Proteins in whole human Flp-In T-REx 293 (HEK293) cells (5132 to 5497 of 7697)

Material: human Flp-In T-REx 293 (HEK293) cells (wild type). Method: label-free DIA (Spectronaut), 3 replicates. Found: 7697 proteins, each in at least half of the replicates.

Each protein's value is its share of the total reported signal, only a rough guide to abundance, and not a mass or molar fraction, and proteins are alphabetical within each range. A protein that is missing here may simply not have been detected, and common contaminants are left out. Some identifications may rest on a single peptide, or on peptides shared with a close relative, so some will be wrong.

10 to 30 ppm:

| gene | protein id |
| --- | --- |
| ABCA3 | Q99758 |
| ABHD13 | Q7L211 |
| ABHD17B | Q5VST6 |
| ACSF2 | Q96CM8 |
| ACY1 | Q03154 |
| ADD2 | P35612 |
| ADGRE5 | P48960 |
| AKAP10 | O43572 |
| ALG13 | Q9NP73 |
| ALG2 | Q9H553 |
| AMPH | P49418 |
| AMZ2 | Q86W34 |
| ANKRD27 | Q96NW4 |
| ANKRD46 | Q86W74 |
| ANKRD54 | Q6NXT1 |
| ANTKMT | Q9BQD7 |
| APOE | P02649 |
| APTX | Q7Z2E3 |
| ARFIP2 | P53365 |
| ARHGEF16 | Q5VV41 |
| ARHGEF18 | Q6ZSZ5 |
| ARHGEF40 | Q8TER5 |
| ARHGEF6 | Q15052 |
| ARK2N | Q96B23 |
| ARL14EP | Q8N8R7 |
| ARSB | P15848 |
| ATAD3B | Q5T9A4 |
| ATE1 | O95260 |
| ATF6B | Q99941 |
| ATG12 | O94817 |
| ATP7A | Q04656 |
| B3GALNT2 | Q8NCR0 |
| B3GLCT | Q6Y288 |
| BCL2L1 | Q07817 |
| BLTP2 | Q14667 |
| BLTP3B | A0JNW5 |
| BORCS5 | Q969J3 |
| BTBD2 | Q9BX70 |
| C15orf40 | Q8WUR7 |
| C15orf61 | A6NNL5 |
| C1orf52 | Q8N6N3 |
| C2orf76 | Q3KRA6 |
| C5orf24 | Q7Z6I8 |
| CAMK2G | Q13555 |
| CAMKK2 | Q96RR4 |
| CANT1 | Q8WVQ1 |
| CASP9 | P55211 |
| CASTOR2 | A6NHX0 |
| CBLB | Q13191 |
| CBX2 | Q14781 |
| CCDC117 | Q8IWD4 |
| CCDC127 | Q96BQ5 |
| CCDC186 | Q7Z3E2 |
| CCDC43 | Q96MW1 |
| CD44 | P16070 |
| CDC6 | Q99741 |
| CDCA3 | Q99618 |
| CDCA5 | Q96FF9 |
| CDK5RAP2 | Q96SN8 |
| CENPI | Q92674 |
| CENPU | Q71F23 |
| CEP131 | Q9UPN4 |
| CEP170B | Q9Y4F5 |
| CFAP410 | O43822 |
| CLCC1 | Q96S66 |
| CLSPN | Q9HAW4 |
| CNN2 | Q99439 |
| CNOT6 | Q9ULM6 |
| CNPY3 | Q9BT09 |
| COA1 | Q9GZY4 |
| COMMD8 | Q9NX08 |
| COQ5 | Q5HYK3 |
| COQ9 | O75208 |
| CPAP | Q9HC77 |
| CSNK1D | P48730 |
| CSTF2T | Q9H0L4 |
| CTIF | O43310 |
| CUSTOS | Q96C57 |
| CXADR | P78310 |
| CYB5A | P00167 |
| CYP20A1 | Q6UW02 |
| DAGLB | Q8NCG7 |
| DCAF11 | Q8TEB1 |
| DCAF15 | Q66K64 |
| DDHD2 | O94830 |
| DDX59 | Q5T1V6 |
| DENND1A | Q8TEH3 |
| DENND6A | Q8IWF6 |
| DHRS13 | Q6UX07 |
| DIS3L2 | Q8IYB7 |
| DMXL1 | Q9Y485 |
| DNAJB14 | Q8TBM8 |
| DNAJC16 | Q9Y2G8 |
| DOCK9 | Q9BZ29 |
| DPM3 | Q9P2X0 |
| DUS2 | Q9NX74 |
| DUSP11 | O75319 |
| DYNC2I1 | Q8WVS4 |
| EHBP1 | Q8NDI1 |
| EIF2AK3 | Q9NZJ5 |
| ELOVL1 | Q9BW60 |
| ERCC1 | P07992 |
| ERICH1 | Q86X53 |
| ETHE1 | O95571 |
| EXOG | Q9Y2C4 |
| FADD | Q13158 |
| FAM241A | Q8N8J7 |
| FANCA | O15360 |
| FASTKD3 | Q14CZ7 |
| FBN2 | P35556 |
| FBXL12 | Q9NXK8 |
| FBXO21 | O94952 |
| FBXO38 | Q6PIJ6 |
| FBXO42 | Q6P3S6 |
| FBXO5 | Q9UKT4 |
| FEM1B | Q9UK73 |
| FHIT | P49789 |
| FLYWCH2 | Q96CP2 |
| FMNL2 | Q96PY5 |
| FOXRED1 | Q96CU9 |
| FZD6 | O60353 |
| GABARAPL1 | Q9H0R8 |
| GATAD1 | Q8WUU5 |
| GCDH | Q92947 |
| GEMIN8 | Q9NWZ8 |
| GLRX2 | Q9NS18 |
| GLTP | Q9NZD2 |
| GOLGA5 | Q8TBA6 |
| GPATCH8 | Q9UKJ3 |
| GPM6B | Q13491 |
| GPN2 | Q9H9Y4 |
| GPR137B | O60478 |
| GRIP1 | Q9Y3R0 |
| GRN | P28799 |
| GTF2A1 | P52655 |
| GTSE1 | Q9NYZ3 |
| GUF1 | Q8N442 |
| GXYLT1 | Q4G148 |
| HAUS2 | Q9NVX0 |
| HDAC6 | Q9UBN7 |
| HEATR5A | Q86XA9 |
| HELB | Q8NG08 |
| HEMK2 | Q9Y5N5 |
| HIP1 | O00291 |
| HMOX1 | P09601 |
| HOMER2 | Q9NSB8 |
| HS6ST2 | Q96MM7 |
| IFT52 | Q9Y366 |
| IFT74 | Q96LB3 |
| IFT81 | Q8WYA0 |
| IGF1R | P08069 |
| INCENP | Q9NQS7 |
| IRAK4 | Q9NWZ3 |
| ISCU | Q9H1K1 |
| ITPKB | P27987 |
| KAT6A | Q92794 |
| KBTBD2 | Q8IY47 |
| KCT2 | Q8NC54 |
| KIF1C | O43896 |
| KLHDC2 | Q9Y2U9 |
| KLHL20 | Q9Y2M5 |
| KLHL22 | Q53GT1 |
| KLHL42 | Q9P2K6 |
| KMT2D | O14686 |
| KRIT1 | O00522 |
| KSR1 | Q8IVT5 |
| KXD1 | Q9BQD3 |
| LAGE3 | Q14657 |
| LMO4 | P61968 |
| LRRC8D | Q7L1W4 |
| MAML1 | Q92585 |
| MAN1B1 | Q9UKM7 |
| MANEAL | Q5VSG8 |
| MAP3K2 | Q9Y2U5 |
| MAP7D2 | Q96T17 |
| MAPK12 | P53778 |
| MAST2 | Q6P0Q8 |
| MBIP | Q9NS73 |
| MCRIP1 | C9JLW8 |
| MCRS1 | Q96EZ8 |
| MECR | Q9BV79 |
| MED25 | Q71SY5 |
| MEGF8 | Q7Z7M0 |
| MELK | Q14680 |
| METTL9 | Q9H1A3 |
| MEX3B | Q6ZN04 |
| MIS12 | Q9H081 |
| MMACHC | Q9Y4U1 |
| MORC4 | Q8TE76 |
| MRM2 | Q9UI43 |
| MRTFB | Q9ULH7 |
| MSRB3 | Q8IXL7 |
| MTARC2 | Q969Z3 |
| MTERF2 | Q49AM1 |
| MTMR10 | Q9NXD2 |
| MVB12A | Q96EY5 |
| MZT2B | Q6NZ67 |
| NAGA | P17050 |
| NBEA | Q8NFP9 |
| NCK2 | O43639 |
| NCOA7 | Q8NI08 |
| NDUFAF2 | Q8N183 |
| NDUFAF7 | Q7L592 |
| NEIL3 | Q8TAT5 |
| NIBAN1 | Q9BZQ8 |
| NOMO3/NOMO2 | P69849 |
| NR3C1 | P04150 |
| NSD1 | Q96L73 |
| NSMCE2 | Q96MF7 |
| ODF2 | Q5BJF6 |
| OSBPL1A | Q9BXW6 |
| OTUD4 | Q01804 |
| PAGR1 | Q9BTK6 |
| PANK3 | Q9H999 |
| PARP2 | Q9UGN5 |
| PASK | Q96RG2 |
| PBX1 | P40424 |
| PBX2 | P40425 |
| PDF | Q9HBH1 |
| PDK2 | Q15119 |
| PDP2 | Q9P2J9 |
| PEX16 | Q9Y5Y5 |
| PHAF1 | Q9BSU1 |
| PHC1 | P78364 |
| PIGA | P37287 |
| PIGG | Q5H8A4 |
| PIKFYVE | Q9Y2I7 |
| PIP4P1 | Q86T03 |
| PLA2G15 | Q8NCC3 |
| PLD6 | Q8N2A8 |
| PNKD | Q8N490 |
| POC5 | Q8NA72 |
| POLG | P54098 |
| PPP4R2 | Q9NY27 |
| PRKAR1B | P31321 |
| PRKCB | P05771 |
| PRMT7 | Q9NVM4 |
| PROSER3 | Q2NL68 |
| PRUNE1 | Q86TP1 |
| PSAP | P07602 |
| PSMF1 | Q92530 |
| PTRHD1 | Q6GMV3 |
| PUS3 | Q9BZE2 |
| PXMP4 | Q9Y6I8 |
| PXN | P49023 |
| PYROXD1 | Q8WU10 |
| RAB3B | P20337 |
| RAB3IP | Q96QF0 |
| RAB6B | Q9NRW1 |
| RAD54B | Q9Y620 |
| RANBP10 | Q6VN20 |
| RBFA | Q8N0V3 |
| RBM24/RBM38 | Q9BX46 |
| RBM4B | Q9BQ04 |
| RBSN | Q9H1K0 |
| RCCD1 | A6NED2 |
| RFLNB | Q8N5W9 |
| RHOBTB3 | O94955 |
| RIPK1 | Q13546 |
| RNF13 | O43567 |
| RNF167 | Q9H6Y7 |
| RPAP2 | Q8IXW5 |
| RREB1 | Q92766 |
| RUSF1 | Q96GQ5 |
| RXRB | P28702 |
| S100A10 | P60903 |
| SASS6 | Q6UVJ0 |
| SCAF11 | Q99590 |
| SDR39U1 | Q9NRG7 |
| SEC14L1 | Q92503 |
| SEL1L | Q9UBV2 |
| SELENOO | Q9BVL4 |
| SEPSECS | Q9HD40 |
| SEPTIN10 | Q9P0V9 |
| SHROOM1 | Q2M3G4 |
| SKA3 | Q8IX90 |
| SLC25A20 | O43772 |
| SLC35A2 | P78381 |
| SLC37A3 | Q8NCC5 |
| SLC39A7 | Q92504 |
| SLC46A1 | Q96NT5 |
| SLC4A7 | Q9Y6M7 |
| SLC7A6OS | Q96CW6 |
| SMIM8 | Q96KF7 |
| SMPDL3B | Q92485 |
| SMYD3 | Q9H7B4 |
| SPG21 | Q9NZD8 |
| SPRYD7 | Q5W111 |
| SQLE | Q14534 |
| SRA1 | Q9HD15 |
| ST7 | Q9NRC1 |
| STK10 | O94804 |
| STK11 | Q15831 |
| STOM | P27105 |
| STX16 | O14662 |
| STX17 | P56962 |
| STX4 | Q12846 |
| SULT1A3/SULT1A4 | P0DMM9 |
| SUPT20H | Q8NEM7 |
| TAF1B | Q53T94 |
| TAF3 | Q5VWG9 |
| TBCEL | Q5QJ74 |
| TCF20 | Q9UGU0 |
| TCF25 | Q9BQ70 |
| TCF7L2 | Q9NQB0 |
| TCP11L1 | Q9NUJ3 |
| TFB2M | Q9H5Q4 |
| TFDP1 | Q14186 |
| TFPT | P0C1Z6 |
| TGS1 | Q96RS0 |
| TLCD4 | Q96MV1 |
| TLE1 | Q04724 |
| TMED1 | Q13445 |
| TMED3 | Q9Y3Q3 |
| TMEM164 | Q5U3C3 |
| TMEM168 | Q9H0V1 |
| TMEM177 | Q53S58 |
| TMEM186 | Q96B77 |
| TMEM222 | Q9H0R3 |
| TMEM242 | Q9NWH2 |
| TMEM39B | Q9GZU3 |
| TMEM59 | Q9BXS4 |
| TMEM62 | Q0P6H9 |
| TNFRSF10B | O14763 |
| TNRC6A | Q8NDV7 |
| TONSL | Q96HA7 |
| TP53I3 | Q53FA7 |
| TRAPPC10 | P48553 |
| TRAPPC6B | Q86SZ2 |
| TRAPPC9 | Q96Q05 |
| TRDMT1 | O14717 |
| TRIP11 | Q15643 |
| TRMT13 | Q9NUP7 |
| TSEN2 | Q8NCE0 |
| TSPYL2 | Q9H2G4 |
| TTC17 | Q96AE7 |
| TTLL4 | Q14679 |
| TUBGCP6 | Q96RT7 |
| TVP23C/TVP23B | Q96ET8 |
| TXN2 | Q99757 |
| TYSND1 | Q2T9J0 |
| UBE2F | Q969M7 |
| UBE2J2 | Q8N2K1 |
| URGCP | Q8TCY9 |
| USP25 | Q9UHP3 |
| VAMP8 | Q9BV40 |
| VANGL1 | Q8TAA9 |
| VAPB | O95292 |
| VPS13D | Q5THJ4 |
| VPS26C | O14972 |
| VPS37C | A5D8V6 |
| VPS39 | Q96JC1 |
| WASHC2C | Q9Y4E1 |
| WDTC1 | Q8N5D0 |
| YAF2 | Q8IY57 |
| ZC3H4 | Q9UPT8 |
| ZDHHC20 | Q5W0Z9 |
| ZER1 | Q7Z7L7 |
| ZNF146 | Q15072 |
| ZNF260 | Q3ZCT1 |
| ZNF33A | Q06730 |
| ZNF384 | Q8TF68 |
| ZNF414 | Q96IQ9 |
| ZNF644 | Q9H582 |
| ZNF724 | A8MTY0 |
| ZNF777 | Q9ULD5 |